IGHV – Ig kappa chain V-III region B6 in Homo sapiens

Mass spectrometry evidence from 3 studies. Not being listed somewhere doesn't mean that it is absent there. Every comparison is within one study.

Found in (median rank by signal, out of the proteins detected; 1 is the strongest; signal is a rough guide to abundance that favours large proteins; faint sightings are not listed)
interventricular septum  #2900 of 5400 (1 study)

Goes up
severe vs mild COVID-19 [extracellular vesicles isolated from human blood plasma]: 1.7× (n=8)

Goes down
colorectal adenocarcinoma vs matched benign colonic mucosa [colorectal adenocarcinoma tissue of colorectal cancer patients vs colonic mucosa of colorectal cancer patients]: 1.6× (n=15)